## Sus scrofa XP_020919438.1 ATP-dependent RNA helicase A isoform X1

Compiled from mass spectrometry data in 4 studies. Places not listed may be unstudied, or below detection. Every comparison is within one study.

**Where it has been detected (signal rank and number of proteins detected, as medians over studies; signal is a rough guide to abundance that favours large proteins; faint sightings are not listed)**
muscle satellite cells  #290 of 2700 (1 study)
skeletal muscle (thigh)  #330 of 1700 (1 study)
heart  #350 of 1700 (1 study)
skeletal muscle (upper arm)  #350 of 1600 (1 study)
mandibular alveolar bone  #220 of 400 (1 study)
maxillary alveolar bone  #250 of 430 (1 study)
skeletal muscle  #520 of 1800 (2 studies, 390 to 640)

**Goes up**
skeletal muscle of domestic pigs; DMD exon 52 deletion vs wild type, younger than 1 week: 1.9× (n=4)